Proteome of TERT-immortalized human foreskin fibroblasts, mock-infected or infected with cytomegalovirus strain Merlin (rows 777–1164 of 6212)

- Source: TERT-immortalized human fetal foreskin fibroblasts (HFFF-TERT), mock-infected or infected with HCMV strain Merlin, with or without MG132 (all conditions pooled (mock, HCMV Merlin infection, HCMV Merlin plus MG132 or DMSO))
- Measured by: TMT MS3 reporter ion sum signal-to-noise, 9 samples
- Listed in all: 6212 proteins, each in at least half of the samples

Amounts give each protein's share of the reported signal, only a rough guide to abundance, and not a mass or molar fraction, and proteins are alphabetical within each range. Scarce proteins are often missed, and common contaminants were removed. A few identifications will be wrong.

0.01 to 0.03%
Gene	Protein id	Organism
AAK1	Q2M2I8	Homo sapiens
ABCD3	P28288	Homo sapiens
ACACA	Q13085	Homo sapiens
ACO1	P21399	Homo sapiens
ADNP	Q9H2P0	Homo sapiens
AFDN	P55196	Homo sapiens
AFG3L2	Q9Y4W6	Homo sapiens
AGL	P35573	Homo sapiens
AGPS	O00116	Homo sapiens
AHSA1	O95433	Homo sapiens
AIFM1	O95831	Homo sapiens
AIMP1	Q12904	Homo sapiens
AK2	P54819	Homo sapiens
AK3	Q9UIJ7	Homo sapiens
ALCAM	Q13740	Homo sapiens
ALDH2	P05091	Homo sapiens
ALDH6A1	Q02252	Homo sapiens
ANKFY1	Q9P2R3	Homo sapiens
ANO10	Q9NW15	Homo sapiens
ANP32B	Q92688	Homo sapiens
ANXA7	P20073	Homo sapiens
AP2A2	O94973	Homo sapiens
APEH	P13798	Homo sapiens
APEX1	P27695	Homo sapiens
APMAP	Q9HDC9	Homo sapiens
APP	P05067	Homo sapiens
ARFIP1	P53367	Homo sapiens
ARHGDIA	P52565	Homo sapiens
ARHGEF2	Q92974	Homo sapiens
ARPC3	O15145	Homo sapiens
ASAH1	Q13510	Homo sapiens
ASNS	P08243	Homo sapiens
ATAD3B	Q5T9A4	Homo sapiens
ATP1A3	P13637	Homo sapiens
ATP1B3	P54709	Homo sapiens
ATP2B4	P23634	Homo sapiens
ATP6V0D1	P61421	Homo sapiens
ATP6V1B2	P21281	Homo sapiens
ATXN2L	Q8WWM7	Homo sapiens
BAG3	O95817	Homo sapiens
BANF1	O75531	Homo sapiens
BCLAF1	Q9NYF8	Homo sapiens
BMS1	Q14692	Homo sapiens
BPTF	Q12830	Homo sapiens
CALM1	P62158	Homo sapiens
CAPNS1	P04632	Homo sapiens
CAPRIN1	Q14444	Homo sapiens
CAPZA1	P52907	Homo sapiens
CAT	P04040	Homo sapiens
CAV1	Q03135	Homo sapiens
CAVIN3	Q969G5	Homo sapiens
CBR1	P16152	Homo sapiens
CDC37	Q16543	Homo sapiens
CDC42	P60953	Homo sapiens
CDH2	P19022	Homo sapiens
CEBPZ	Q03701	Homo sapiens
CEP170	Q5SW79	Homo sapiens
CLASP1	Q7Z460	Homo sapiens
CLINT1	Q14677	Homo sapiens
CNP	P09543	Homo sapiens
COL14A1	Q05707	Homo sapiens
CPNE1	Q99829	Homo sapiens
CPNE3	O75131	Homo sapiens
CREBBP	Q92793	Homo sapiens
CRTAP	O75718	Homo sapiens
CSRP1	P21291	Homo sapiens
CTPS1	P17812	Homo sapiens
CTR9	Q6PD62	Homo sapiens
CUL2	Q13617	Homo sapiens
CUL3	Q13618	Homo sapiens
CUL4A	Q13619	Homo sapiens
CUX1	P39880	Homo sapiens
DDX23	Q9BUQ8	Homo sapiens
DDX42	Q86XP3	Homo sapiens
DECR1	Q16698	Homo sapiens
DEK	P35659	Homo sapiens
DHX29	Q7Z478	Homo sapiens
DIS3	Q9Y2L1	Homo sapiens
DLD	P09622	Homo sapiens
DNAJA1	P31689	Homo sapiens
DNAJB1	P25685	Homo sapiens
DNAJC3	Q13217	Homo sapiens
DNM1L	O00429	Homo sapiens
DYNC1I2	Q13409	Homo sapiens
DYNC1LI2	O43237	Homo sapiens
EGFR	P00533	Homo sapiens
EHBP1	Q8NDI1	Homo sapiens
EHD1	Q9H4M9	Homo sapiens
EHD3	Q9NZN3	Homo sapiens
EHD4	Q9H223	Homo sapiens
EIF2A	Q9BY44	Homo sapiens
EIF2B3	Q9NR50	Homo sapiens
EIF3D	O15371	Homo sapiens
EIF3M	Q7L2H7	Homo sapiens
EIF5	P55010	Homo sapiens
ELAVL1	Q15717	Homo sapiens
ELMO2	Q96JJ3	Homo sapiens
EMILIN1	Q9Y6C2	Homo sapiens
ENAH	Q8N8S7	Homo sapiens
EPHA2	P29317	Homo sapiens
EPS15	P42566	Homo sapiens
EPS15L1	Q9UBC2	Homo sapiens
ERLIN1	O75477	Homo sapiens
ERO1A	Q96HE7	Homo sapiens
ERP44	Q9BS26	Homo sapiens
ESD	P10768	Homo sapiens
ESYT2	A0FGR8	Homo sapiens
ETFB	P38117	Homo sapiens
EXOC1	Q9NV70	Homo sapiens
FAM114A1	Q8IWE2	Homo sapiens
FBL	P22087	Homo sapiens
FHL2	Q14192	Homo sapiens
FILIP1L	Q4L180	Homo sapiens
FKBP15	Q5T1M5	Homo sapiens
FKBP5	Q13451	Homo sapiens
FKBP7	Q9Y680	Homo sapiens
FKBP8	Q14318	Homo sapiens
FLOT1	O75955	Homo sapiens
FLOT2	Q14254	Homo sapiens
FNDC3A	Q9Y2H6	Homo sapiens
FUS	P35637	Homo sapiens
FXR2	P51116	Homo sapiens
G3BP2	Q9UN86	Homo sapiens
GART	P22102	Homo sapiens
GBA1	P04062	Homo sapiens
GBE1	Q04446	Homo sapiens
GBF1	Q92538	Homo sapiens
GBP1	P32455	Homo sapiens
GGH	Q92820	Homo sapiens
GLOD4	Q9HC38	Homo sapiens
GLYR1	Q49A26	Homo sapiens
GNAI2	P04899	Homo sapiens
GNL3	Q9BVP2	Homo sapiens
GOLGA5	Q8TBA6	Homo sapiens
GOPC	Q9HD26	Homo sapiens
GORASP2	Q9H8Y8	Homo sapiens
GSTK1	Q9Y2Q3	Homo sapiens
GSTM1	P09488	Homo sapiens
GTPBP4	Q9BZE4	Homo sapiens
HBS1L	Q9Y450	Homo sapiens
HDGFL2	Q7Z4V5	Homo sapiens
HEATR1	Q9H583	Homo sapiens
HECTD1	Q9ULT8	Homo sapiens
HGS	O14964	Homo sapiens
HK2	P52789	Homo sapiens
HLA-A	P04439	Homo sapiens
HMGB2	P26583	Homo sapiens
HNRNPAB	Q99729	Homo sapiens
HNRNPF	P52597	Homo sapiens
HSD17B12	Q53GQ0	Homo sapiens
HSDL2	Q6YN16	Homo sapiens
IDE	P14735	Homo sapiens
IDH3A	P50213	Homo sapiens
IFIT1	P09914	Homo sapiens
IFIT2	P09913	Homo sapiens
IGF2BP1	Q9NZI8	Homo sapiens
IKBIP	Q70UQ0	Homo sapiens
IMPDH2	P12268	Homo sapiens
INF2	Q27J81	Homo sapiens
INPPL1	O15357	Homo sapiens
IQGAP3	Q86VI3	Homo sapiens
ITGA2	P17301	Homo sapiens
ITPR3	Q14573	Homo sapiens
IVD	P26440	Homo sapiens
JAK1	P23458	Homo sapiens
KANK2	Q63ZY3	Homo sapiens
KDM3B	Q7LBC6	Homo sapiens
KIF5A	Q12840	Homo sapiens
LGALS3	P17931	Homo sapiens
LIMCH1	Q9UPQ0	Homo sapiens
LIMS1	P48059	Homo sapiens
LMAN1	P49257	Homo sapiens
LMOD1	P29536	Homo sapiens
LRRFIP1	Q32MZ4	Homo sapiens
LSS	P48449	Homo sapiens
LTN1	O94822	Homo sapiens
LUC7L2	Q9Y383	Homo sapiens
MACROH2A1	O75367	Homo sapiens
MAGED2	Q9UNF1	Homo sapiens
MAN2A1	Q16706	Homo sapiens
MANF	P55145	Homo sapiens
MAPKAPK2	P49137	Homo sapiens
MARCKS	P29966	Homo sapiens
MCAM	P43121	Homo sapiens
MCM2	P49736	Homo sapiens
MCM4	P33991	Homo sapiens
MDH1	P40925	Homo sapiens
MDN1	Q9NU22	Homo sapiens
ME2	P23368	Homo sapiens
MFN1	Q8IWA4	Homo sapiens
MLEC	Q14165	Homo sapiens
MMP14	P50281	Homo sapiens
MOV10	Q9HCE1	Homo sapiens
MRE11	P49959	Homo sapiens
MSH2	P43246	Homo sapiens
MTA2	O94776	Homo sapiens
MTCL1	Q9Y4B5	Homo sapiens
NAP1L1	P55209	Homo sapiens
NAPG	Q99747	Homo sapiens
NAT10	Q9H0A0	Homo sapiens
NCOR2	Q9Y618	Homo sapiens
NDUFV1	P49821	Homo sapiens
NEFM	P07197	Homo sapiens
NF1	P21359	Homo sapiens
NIBAN1	Q9BZQ8	Homo sapiens
NID2	Q14112	Homo sapiens
NOP14	P78316	Homo sapiens
NOP58	Q9Y2X3	Homo sapiens
NPC1	O15118	Homo sapiens
NT5E	P21589	Homo sapiens
NUCB1	Q02818	Homo sapiens
NUCB2	P80303	Homo sapiens
NUFIP2	Q7Z417	Homo sapiens
NUP107	P57740	Homo sapiens
NUP155	O75694	Homo sapiens
NUP88	Q99567	Homo sapiens
OAT	P04181	Homo sapiens
OS9	Q13438	Homo sapiens
OSBP	P22059	Homo sapiens
OSBPL8	Q9BZF1	Homo sapiens
OXCT1	P55809	Homo sapiens
PAFAH1B1	P43034	Homo sapiens
PAPSS2	O95340	Homo sapiens
PCMT1	P22061	Homo sapiens
PCYOX1	Q9UHG3	Homo sapiens
PDGFRB	P09619	Homo sapiens
PEBP1	P30086	Homo sapiens
PFKL	P17858	Homo sapiens
PGM1	P36871	Homo sapiens
PGM3	O95394	Homo sapiens
PI4KA	P42356	Homo sapiens
PICALM	Q13492	Homo sapiens
PLAA	Q9Y263	Homo sapiens
PLCG1	P19174	Homo sapiens
PLOD3	O60568	Homo sapiens
PML	P29590	Homo sapiens
PNN	Q9H307	Homo sapiens
POGLUT3	Q7Z4H8	Homo sapiens
POP1	Q99575	Homo sapiens
POTEF	A5A3E0	Homo sapiens
PPA1	Q15181	Homo sapiens
PPA2	Q9H2U2	Homo sapiens
PPME1	Q9Y570	Homo sapiens
PPP2R2A	P63151	Homo sapiens
PPP5C	P53041	Homo sapiens
PPP6R3	Q5H9R7	Homo sapiens
PRKAR2A	P13861	Homo sapiens
PRKCA	P17252	Homo sapiens
PRP4K	Q13523	Homo sapiens
PRPF19	Q9UMS4	Homo sapiens
PRPF3	O43395	Homo sapiens
PRPF4	O43172	Homo sapiens
PRPF40A	O75400	Homo sapiens
PSAT1	Q9Y617	Homo sapiens
PSIP1	O75475	Homo sapiens
PSMA1	P25786	Homo sapiens
PSMA4	P25789	Homo sapiens
PSMB5	P28074	Homo sapiens
PSMD6	Q15008	Homo sapiens
PSMD7	P51665	Homo sapiens
PTBP3	O95758	Homo sapiens
PTK2	Q05397	Homo sapiens
PTPN11	Q06124	Homo sapiens
PTPN23	Q9H3S7	Homo sapiens
PUM3	Q15397	Homo sapiens
PXDN	Q92626	Homo sapiens
RAB3GAP2	Q9H2M9	Homo sapiens
RAB5C	P51148	Homo sapiens
RAB8A	P61006	Homo sapiens
RAC1	P63000	Homo sapiens
RANBP6	O60518	Homo sapiens
RAP1B	P61224	Homo sapiens
RAP1GDS1	P52306	Homo sapiens
RB1	P06400	Homo sapiens
RBM14	Q96PK6	Homo sapiens
RBM25	P49756	Homo sapiens
RBM27	Q9P2N5	Homo sapiens
RBM39	Q14498	Homo sapiens
RBM4	Q9BWF3	Homo sapiens
RCN2	Q14257	Homo sapiens
RDX	P35241	Homo sapiens
RECK	O95980	Homo sapiens
REXO2	Q9Y3B8	Homo sapiens
RFTN1	Q14699	Homo sapiens
RIGI	O95786	Homo sapiens
RNMT	O43148	Homo sapiens
RO60	P10155	Homo sapiens
RPA1	P27694	Homo sapiens
RPAP3	Q9H6T3	Homo sapiens
RPL14	P50914	Homo sapiens
RPL19	P84098	Homo sapiens
RPL21	P46778	Homo sapiens
RPL24	P83731	Homo sapiens
RPL26	P61254	Homo sapiens
RPL28	P46779	Homo sapiens
RPL37A	P61513	Homo sapiens
RPL9	P32969	Homo sapiens
RPLP1	P05386	Homo sapiens
RPS15A	P62244	Homo sapiens
RPS21	P63220	Homo sapiens
RPS23	P62266	Homo sapiens
RPS5	P46782	Homo sapiens
RPS6	P62753	Homo sapiens
RRP12	Q5JTH9	Homo sapiens
RSF1	Q96T23	Homo sapiens
RTRAF	Q9Y224	Homo sapiens
RUFY1	Q96T51	Homo sapiens
S100A6	P06703	Homo sapiens
SACM1L	Q9NTJ5	Homo sapiens
SAE1	Q9UBE0	Homo sapiens
SARNP	P82979	Homo sapiens
SBDS	Q9Y3A5	Homo sapiens
SCYL1	Q96KG9	Homo sapiens
SDHA	P31040	Homo sapiens
SDHB	P21912	Homo sapiens
SEC24C	P53992	Homo sapiens
SELENBP1	Q13228	Homo sapiens
SEPTIN10	Q9P0V9	Homo sapiens
SF3A3	Q12874	Homo sapiens
SIN3A	Q96ST3	Homo sapiens
SKIC2	Q15477	Homo sapiens
SLK	Q9H2G2	Homo sapiens
SMARCA5	O60264	Homo sapiens
SMARCC2	Q8TAQ2	Homo sapiens
SMC4	Q9NTJ3	Homo sapiens
SMS	P52788	Homo sapiens
SNRPB	P14678	Homo sapiens
SNRPD2	P62316	Homo sapiens
SNTB2	Q13425	Homo sapiens
SNX12	Q9UMY4	Homo sapiens
SNX5	Q9Y5X3	Homo sapiens
SOD1	P00441	Homo sapiens
SPAG9	O60271	Homo sapiens
SPCS2	Q15005	Homo sapiens
SPECC1L	Q69YQ0	Homo sapiens
SQOR	Q9Y6N5	Homo sapiens
SRP68	Q9UHB9	Homo sapiens
SRP9	P49458	Homo sapiens
SRSF9	Q13242	Homo sapiens
ST13	P50502	Homo sapiens
STT3A	P46977	Homo sapiens
SUB1	P53999	Homo sapiens
SUGT1	Q9Y2Z0	Homo sapiens
SWAP70	Q9UH65	Homo sapiens
SYMPK	Q92797	Homo sapiens
SYNE3	Q6ZMZ3	Homo sapiens
TBL2	Q9Y4P3	Homo sapiens
TES	Q9UGI8	Homo sapiens
TFAM	Q00059	Homo sapiens
TFG	Q92734	Homo sapiens
TGFB1I1	O43294	Homo sapiens
THRAP3	Q9Y2W1	Homo sapiens
THUMPD1	Q9NXG2	Homo sapiens
TMEM43	Q9BTV4	Homo sapiens
TMTC3	Q6ZXV5	Homo sapiens
TPM2	P07951	Homo sapiens
TRIM25	Q14258	Homo sapiens
TRIOBP	Q9H2D6	Homo sapiens
TRRAP	Q9Y4A5	Homo sapiens
TSR1	Q2NL82	Homo sapiens
TUBB1	Q9H4B7	Homo sapiens
TWF1	Q12792	Homo sapiens
TXLNA	P40222	Homo sapiens
U2AF1L5	P0DN76	Homo sapiens
UBA2	Q9UBT2	Homo sapiens
UBE2I	P63279	Homo sapiens
UBFD1	O14562	Homo sapiens
UGGT2	Q9NYU1	Homo sapiens
UL69	Q6SW73	Human cytomegalovirus
UL98	F5HF49	Human cytomegalovirus
UNC45A	Q9H3U1	Homo sapiens
UPF2	Q9HAU5	Homo sapiens
USP10	Q14694	Homo sapiens
USP14	P54578	Homo sapiens
USP15	Q9Y4E8	Homo sapiens
USP47	Q96K76	Homo sapiens
USP5	P45974	Homo sapiens
UTP14A	Q9BVJ6	Homo sapiens
VPS13C	Q709C8	Homo sapiens
VPS35	Q96QK1	Homo sapiens
VPS35L	Q7Z3J2	Homo sapiens
WAPL	Q7Z5K2	Homo sapiens
WASHC5	Q12768	Homo sapiens
WDR3	Q9UNX4	Homo sapiens
XPNPEP1	Q9NQW7	Homo sapiens
YME1L1	Q96TA2	Homo sapiens
YWHAQ	P27348	Homo sapiens
ZFR	Q96KR1	Homo sapiens